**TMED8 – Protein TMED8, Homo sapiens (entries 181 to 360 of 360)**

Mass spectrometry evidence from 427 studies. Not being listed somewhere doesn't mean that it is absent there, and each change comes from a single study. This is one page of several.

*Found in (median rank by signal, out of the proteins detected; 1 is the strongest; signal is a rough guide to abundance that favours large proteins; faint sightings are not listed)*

• MelJuSo cells; rank 4000 of 6700 (1 study)
• bone marrow mesenchymal stem cells; rank 4100 of 7100 (1 study)
• MCF10A cells; rank 4400 of 8300 (2 studies, 4100 to 4700)
• cerebral cortex; rank 3600 of 5600 (3 studies, 3600 to 4000)
• anterior lens capsule; rank 3600 of 5500 (1 study)
• A549-ACE2 cells; rank 3700 of 5700 (2 studies, 3400 to 4000)
• OCI-AML5 cells; rank 3700 of 5900 (1 study)
• SK-MEL-28 cells; rank 5100 of 11000 (1 study)
• BE(2)-C cells; rank 4200 of 7400 (1 study)
• kidney tubules; rank 3400 of 5000 (1 study)
• luminal progenitor cells; rank 3700 of 5800 (1 study)
• giant cell tumor of bone cells; rank 4100 of 7000 (1 study)
• CD8+ CAR-T cells; rank 3900 of 6400 (1 study)
• U937 cells; rank 3900 of 6400 (1 study)
• cultured breast cell line; rank 4100 of 6900 (1 study)
• KCNR cells; rank 4600 of 8700 (1 study)
• craniopharyngioma; rank 3600 of 5300 (1 study)
• iPSC-derived microglia; rank 4000 of 6700 (2 studies, 3800 to 4300)
• lung endothelial cells; rank 4600 of 8500 (1 study)
• retinal pigment epithelium; rank 4200 of 7100 (1 study)
• DLD-1 cells; rank 4800 of 9300 (2 studies, 4600 to 4900)
• HCT116 cells; rank 4100 of 6700 (14 studies, middle half 3300 to 4400)
• valve interstitial cells; rank 4300 of 7600 (1 study)
• HepG2 cells; rank 4500 of 8200 (7 studies, 2900 to 5000)
• dermal fibroblasts; rank 3800 of 5800 (4 studies, 1900 to 5300)
• SET-2 cells; rank 3900 of 5900 (1 study)
• EOL-1 cells; rank 3800 of 5900 (1 study)
• Panc 10.05 cells; rank 3700 of 5500 (1 study)
• glioblastoma cells; rank 4300 of 7200 (3 studies, 3800 to 4300)
• T cells; rank 3700 of 5400 (1 study)
• testis; rank 3800 of 5700 (1 study)
• NCI-H1568 cells; rank 4300 of 7200 (1 study)
• EBC-1 cells; rank 4300 of 7100 (1 study)
• endothelial colony forming cells; rank 4600 of 8300 (1 study)
• kidney endothelial cells; rank 4700 of 8500 (1 study)
• K029A cells; rank 4100 of 6600 (1 study)
• colorectal cancer organoids; rank 4000 of 6200 (1 study)
• iPSC-derived astrocytes; rank 4200 of 6900 (2 studies, 4000 to 4500)
• cardiac endothelial cells; rank 4700 of 8400 (1 study)
• blastocyst; rank 3900 of 5800 (1 study)
• lung tumor; rank 4200 of 6800 (2 studies, 3800 to 4600)
• SK-N-BE(2) cells (Homo sapiens with Human alphaherpesvirus 3); rank 3800 of 5600 (1 study)
• 293T cells; rank 4500 of 7600 (1 study)
• 293T cells (Homo sapiens with Severe acute respiratory syndrome coronavirus 2); rank 4500 of 7600 (1 study)
• liver endothelial cells; rank 4700 of 8400 (1 study)
• umbilical vein endothelial cells; rank 4100 of 6300 (2 studies)
• blood outgrowth endothelial cells; rank 4700 of 8300 (1 study)
• U-87 MG cells; rank 4600 of 7900 (2 studies, 4500 to 4700)
• HT-29 cells; rank 4900 of 9100 (3 studies, 2000 to 5100)
• dermal microvascular endothelial cells; rank 4200 of 6500 (1 study)
• A549-ACE2 cells (Homo sapiens with Severe acute respiratory syndrome-related coronavirus); rank 3900 of 5700 (1 study)
• A375R cells; rank 3900 of 5600 (1 study)
• iPSC-derived cardiomyocytes; rank 5500 of 11000 (1 study)
• SW1463 cells; rank 4800 of 8600 (1 study)
• DKFZ-BT66 cells; rank 4000 of 5700 (1 study)
• colon organoids; rank 4300 of 6800 (1 study)
• QBI-293 cells; rank 4400 of 7000 (1 study)
• iPSC-derived neural cells; rank 4800 of 8300 (1 study)
• SaOS-2 cells; rank 4400 of 7000 (1 study)
• intestinal organoid monolayers (Homo sapiens with microbial community); rank 4200 of 6300 (1 study)
• A-498 cells; rank 4500 of 7400 (1 study)
• metastatic pancreatic ductal adenocarcinoma tumor; rank 4400 of 7000 (1 study)
• HaCaT cells; rank 5000 of 9000 (2 studies, 4200 to 5800)
• VL-17A cells; rank 4100 of 6100 (1 study)
• hippocampal graft (Homo sapiens with Mus musculus); rank 4700 of 7600 (1 study)
• BJ-5ta cells; rank 4300 of 6400 (1 study)
• SKOV3-IP1 cells; rank 4200 of 6300 (1 study)
• SW1990 cells; rank 4500 of 7000 (1 study)
• cholangiocytes; rank 4700 of 7500 (1 study)
• foreskin fibroblasts; rank 5100 of 9000 (1 study)
• KG-1 cells; rank 4200 of 6000 (1 study)
• lung adenocarcinoma cells; rank 4600 of 7100 (2 studies, 3900 to 5200)
• induced pluripotent stem cells; rank 4800 of 7900 (9 studies, middle half 4700 to 5200)
• A549-hACE2 cells (Homo sapiens with Severe acute respiratory syndrome coronavirus 2); rank 4500 of 6700 (1 study)
• BT-20 cells; rank 4900 of 8100 (1 study)
• medulloblastoma; rank 4800 of 7700 (2 studies, 4400 to 5200)
• Huh7 cells (Homo sapiens with Severe acute respiratory syndrome coronavirus 2); rank 4800 of 7600 (1 study)
• A549-hACE2 cells; rank 4500 of 6700 (1 study)
• LS1034 cells; rank 4900 of 7900 (1 study)
• MIA PaCa-2 cells; rank 4600 of 7000 (3 studies, 2500 to 5300)
• Caco-2 cells; rank 4600 of 7100 (2 studies, 4500 to 4800)
• renal proximal tubular epithelial cells (Homo sapiens with BK polyomavirus); rank 4800 of 7500 (1 study)
• Flp-In 293 cells; rank 4800 of 7700 (1 study)
• neural stem cells; rank 5100 of 8400 (2 studies, 4200 to 5900)
• MDA-MB-468 cells; rank 5800 of 11000 (1 study)
• liver sinusoidal endothelial cells; rank 4600 of 6800 (1 study)
• exocrine pancreas; rank 4600 of 6700 (1 study)
• Ewing sarcoma cells; rank 4800 of 7300 (1 study)
• Caco-2 cells (Homo sapiens with Severe acute respiratory syndrome coronavirus 2); rank 4800 of 7400 (1 study)
• NALM-6 cells; rank 5100 of 8100 (1 study)
• 1321N1 cells; rank 5800 of 11000 (1 study)
• KM12C cells; rank 4600 of 6800 (1 study)
• Huh7 cells; rank 5000 of 7900 (6 studies, 3900 to 5600)
• patient-derived tumoroids; rank 4600 of 6600 (1 study)
• breast; rank 4900 of 7300 (1 study)
• Calu-3 cells (Homo sapiens with Severe acute respiratory syndrome coronavirus 2); rank 5000 of 7500 (2 studies, 4900 to 5100)
• OV81.2 cells; rank 4900 of 7200 (1 study)
• SW620 cells; rank 4800 of 7200 (1 study)
• renal proximal tubular epithelial cells; rank 5000 of 7500 (1 study)
• U2OS cells; rank 5200 of 8100 (4 studies, 4200 to 6000)
• medulloblastoma tumor; rank 5200 of 8300 (1 study)
• 1BR3-hTERT cells; rank 5000 of 7400 (1 study)
• kidney tubular epithelial cells; rank 5600 of 9200 (1 study)
• ovarian tumor; rank 5500 of 8900 (1 study)
• HMy2.C1R cells; rank 5300 of 7700 (1 study)
• HFFF-TERT fibroblasts (Homo sapiens with Human betaherpesvirus 5); rank 5400 of 7800 (1 study)
• lentoid bodies; rank 5700 of 8700 (1 study)
• HT-1080 cells; rank 5700 of 8200 (1 study)
• embryoid bodies; rank 6500 of 9500 (1 study)

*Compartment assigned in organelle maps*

• cytosol; U2OS cells, HEK293 cells, SGBS adipocytes, SGBS preadipocytes
• cytosol, including cytoskeleton; HCC827 cells

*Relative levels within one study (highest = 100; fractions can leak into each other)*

• MCF7 cells 100, BT-549 cells 74, HCC70 cells 65, HCC1187 cells 62, down to HCC1954 cells 47
• BT-549 cells 100, SUM185PE cells 92, HCC1937 cells 64, MDA-MB-231 cells 61, down to HCC1599 cells 48
• MM1 cells 100, OCI-AML2 cells 74, MM6 cells 66, ME-1 cells 56, down to UT-7 cells 13
• A375 cells 100, SK-MEL-1 cells 94, SH-4 cells 90, SK-MEL-3 cells 85, down to RPMI-7951 cells 31
• MN-60 cells 100, COG-LL-317 cells 96, CCRF-CEM cells 86, CCRF-HSB-2 cells 84, down to SUP-B15 cells 29
• COR-L24 cells 100, TT cells 71, KYSE-270 cells 20, SU.86.86 cells 6
• Jurkat cells 100, SK-N-AS cells 68, CAL-33 cells 47, HEK293T cells 46
• NCI-H1975 cells 100, NCI-H2030 cells 74, A431 cells 73, MCF7 cells 73, down to LPS141 cells 20
• Jurkat cells 100, MCF7 cells 83, RKO cells 40, LNCaP cells 37, down to HepG2 cells 12
• PH5CM-LTb1 cells 100, PH5CH-LTm cells 90, SNU-182 cells 88, PH5CH cells 76, down to Huh7 cells 29
• fractions of HEK293T cells: whole 100, microsomes 66, REEP5-positive ER membrane vesicles 38

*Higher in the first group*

• 22Rv1 prostate cancer cells vs benign RWPE-1 cells, both in MEM — human 22Rv1 prostate cancer cells vs human RWPE-1 benign prostate epithelial cells — 1.7× (n=3)
• day 70 vs day 0 of differentiation — human cerebral organoids derived from stem cells — 1.3× (n=4)
• cortical organoids (IDMA medium) vs undifferentiated iPSCs — 10-week cortical organoids differentiated from human induced pluripotent stem cells vs human induced pluripotent stem cells (UCLiOO017-A-1 line) — 1.7× (n=3)
• cortical organoids (BrainPhys medium) vs undifferentiated iPSCs — 10-week cortical organoids differentiated from human induced pluripotent stem cells vs human induced pluripotent stem cells (UCLiOO017-A-1 line) — 2.1× (n=3)
• 14 days of differentiation (PBS) vs undifferentiated — human neural stem cells differentiated in culture for 14 days vs human neural stem cells in culture — 1.8× (n=3)
• rosiglitazone vs solvent control — adipocytes differentiated in culture from stromal vascular fraction cells of human subcutaneous adipose tissue — 1.7× (n=7)
• Ngn2-induced neurons (18 days) vs hiPSCs — human hiPSC-derived Ngn2-induced neurons vs human hiPSCs — 4.9× (n=2)
• 9 days of differentiation vs undifferentiated iPSCs — human iPSC-derived NGN2-induced glial-free excitatory neurons (igNeurons) differentiated from iPSCs — 3.6× (n=3)
• day 15 vs day 9 of differentiation — human iPSC-derived NGN2-induced glial-free excitatory neurons (igNeurons) differentiated from iPSCs — 2.1× (n=3)
• day 40 neurons vs undifferentiated iPSCs — human iPSC-derived NGN2-induced glial-free excitatory neurons (igNeurons) differentiated from iPSCs — 8.1× (n=3)
• day 7 of neuronal induction vs undifferentiated iPSCs — human iPSC-derived cells carrying doxycycline-inducible NGN2, cultured feeder-free — 2.5× (n=3)
• day 14 of neuronal induction vs undifferentiated iPSCs — human iPSC-derived cells carrying doxycycline-inducible NGN2, cultured feeder-free — 3.5× (n=3)
• day 10 of neuronal differentiation vs undifferentiated iPSCs — human KOLF2.1J iPSCs differentiated into neurons in culture — 1.7× (n=5)
• day 14 of neuronal differentiation vs undifferentiated iPSCs — human KOLF2.1J iPSCs differentiated into neurons in culture — 2.6× (n=5)
• day 21 of neuronal differentiation vs undifferentiated iPSCs — human KOLF2.1J iPSCs differentiated into neurons in culture — 3.5× (n=5)
• day 28 of neuronal differentiation vs undifferentiated iPSCs — human KOLF2.1J iPSCs differentiated into neurons in culture — 3.6× (n=5)
• day 4 of differentiation vs day 0 iPSCs — human Ff-I01 iPSCs differentiated into hepatocyte-like cells in 2D culture — 1.7× (n=2)
• LNCaP prostate cancer cells vs benign RWPE-1 cells, both in MEM — human LNCaP prostate cancer cells vs human RWPE-1 benign prostate epithelial cells — 1.6× (n=3)
• STARD7 shRNA knockdown vs control shRNA — human MCF7 breast cancer cells — 1.7× (n=3)
• 100 nM crenolanib vs DMSO control — extracellular vesicles secreted by human MOLM-14 acute myeloid leukemia cells — 1.5× (n=3)
• 10 nM crenolanib plus 50 nM HPI-1 vs DMSO control — extracellular vesicles secreted by human MOLM-14 acute myeloid leukemia cells — 1.5× (n=3)
• palbociclib alone (enlarged) vs palbociclib plus Torin1 for 6 days — human RPE1 cells arrested in G1 with palbociclib — 1.5× (n=3)
• differentiated vs undifferentiated, wild type — human SH-SY5Y neuroblastoma cells — 1.5× (n=3)
• reconditioning with whole blood vs decellularized — tissue-engineered human veins — 1.4× (n=15)

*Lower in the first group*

• 6 Gy irradiation (48 h) vs untreated, in PBRM1 knockout cells — human 1BR3-hTERT immortalized fibroblasts — 1.4× (n=2)
• miR-34a vs negative control siRNA — human HEK293T cells — 1.8× (n=5)
• abasic-modified miR-34a vs negative control siRNA — human HEK293T cells — 1.9× (n=5)
• replicative senescent vs proliferative — total lysate of human IMR90 lung fibroblasts — 1.6× (n=4)
• passage 0 vs day 17 of differentiation — human induced pluripotent stem cells differentiated into keratinocytes in culture — 1.8× (n=5)
• day 17 of differentiation vs day 0 iPSCs — human Ff-I01 iPSCs differentiated into hepatocyte-like cells in 2D culture — 2.2× (n=2)
• day 21 of differentiation vs day 0 iPSCs — human Ff-I01 iPSCs differentiated into hepatocyte-like cells in 2D culture — 1.6× (n=3)
• basal-out suspension culture vs Matrigel culture, both in differentiation medium for 6 days — human jejunal enteroids derived from adult stem cells — 2.9× (n=4)
• apical-out suspension culture vs Matrigel culture, both in differentiation medium for 6 days — human jejunal enteroids derived from adult stem cells — 3.2× (n=4)
• classical Hodgkin lymphoma cells vs small lymphocytic lymphoma cells — laser-microdissected cells from FFPE lymph node tissue of a patient with composite lymphoma — 2× (n=4, technical repeats)
• day 120 vs day 40 in hSYN1::dTomato+ neurons — hSYN1::dTomato-positive cells FACS-sorted from telencephalic organoids grown from human H9 dual reporter stem cells — 1.5× (n=3)
• PMA-differentiated M0 macrophages vs undifferentiated THP-1 monocytes — PMA-differentiated human THP-1 macrophages vs human THP-1 cells — 2.1× (n=3)

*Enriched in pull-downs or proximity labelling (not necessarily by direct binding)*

• PLK1-3HA pull-down vs control pull-down — anti-HA pull-downs from human cultured cells arrested in mitosis with nocodazole and treated with BI-2536 — quantified only in PLK1-3HA (n=6)
• TurboID-CFTR WT pull-down vs non-transfected cells — streptavidin pull-downs of biotinylated proteins from human HEK293 cells — quantified only in TurboID-CFTR WT (n=4)
• TurboID-TMEM192 vs cytosolic TurboID-NES, both after starvation and replenishment — streptavidin pull-downs of biotinylated proteins from human Flp-In T-REx 293 cells expressing TurboID fusions — quantified only in TMEM192 replenished (n=3)
• GPER1-APEX2 proximity labelling vs APEX2-NES control — streptavidin pull-downs of biotinylated proteins from human HEK293T cells transiently expressing APEX2 fusion proteins — 3.2× (n=3)
• FLAG-USP19 pull-down vs FLAG-MXRA8 pull-down — anti-FLAG pull-downs from human HEK293T cells — quantified only in USP19 bait (n=4)
• IRE1α-TurboID vs V5-TurboID control, both with tunicamycin — streptavidin pull-downs of biotinylated proteins from human HMC-1.2 mast cell leukemia cells expressing IRE1α-TurboID vs streptavidin pull-downs of biotinylated proteins from human HMC-1.2 mast cell leukemia cells expressing V5-TurboID — 6.9× (n=3)
• IRE1β-TurboID vs V5-TurboID control, both with tunicamycin — streptavidin pull-downs of biotinylated proteins from human HMC-1.2 mast cell leukemia cells expressing IRE1β-TurboID vs streptavidin pull-downs of biotinylated proteins from human HMC-1.2 mast cell leukemia cells expressing V5-TurboID — 3.8× (n=3)
• Kv1.3-TurboID fusion pull-down vs non-TurboID control pull-down — streptavidin pull-downs of biotinylated proteins from human Jurkat T cells — quantified only in Kv1.3-TurboID (n=3)

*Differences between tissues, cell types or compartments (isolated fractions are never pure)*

• nucleus vs cytosol, resting cells — Homo sapiens CD4+ T cells — 4.7× lower (n=3)
• membrane/organelle fraction vs cytosol, resting cells — Homo sapiens CD4+ T cells — 2.2× lower (n=3)
• microsomes vs cell lysate — human HEK293T cells expressing cleavable epitope-tagged REEP5 — 1.5× lower (n=3)
• microsomes vs cell lysate — human HEK293T cells expressing cleavable epitope-tagged SEC61b — 1.8× lower (n=3)
• HepG2 cells vs PH5CH hepatocytes — Homo sapiens — 1.9× lower (n=3)
• hiPS cells vs HEK293 cells, both carrying inducible KRAB-dCas9 — Homo sapiens — 9× lower (n=3)
• hSYN1::dTomato+ neurons vs SOX2::EGFP+ progenitors at day 40 — Homo sapiens — 1.7× higher (n=3)
• hSYN1::dTomato+ neurons vs SOX2::EGFP+ progenitors at day 60 — Homo sapiens — 1.7× higher (n=3)
• hSYN1::dTomato+ neurons vs SOX2::EGFP+ progenitors at day 90 — Homo sapiens — 1.5× higher (n=3)
• islets vs exocrine tissue, non-pregnant — Homo sapiens — 3× higher (n=6)

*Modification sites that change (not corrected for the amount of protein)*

• S21 phosphorylation (Q6PL24): cisplatin for 24 h vs untreated, V5 control cells — human OVCAR5 ovarian cancer cells — 1.8× higher (n=4)
• S21 phosphorylation (Q6PL24): cisplatin for 24 h vs untreated, V5-CT45 cells — human OVCAR5 ovarian cancer cells — 2.9× higher (n=4)
• S62 phosphorylation (Q6PL24): 30 min anti-IgM stimulation vs unstimulated, both with DMSO solvent — human BL-2 Burkitt lymphoma cells — 1.3× higher (n=2)
• S63 phosphorylation (Q6PL24): 30 min anti-IgM stimulation vs unstimulated, both with DMSO solvent — human BL-2 Burkitt lymphoma cells — 1.4× higher (n=2)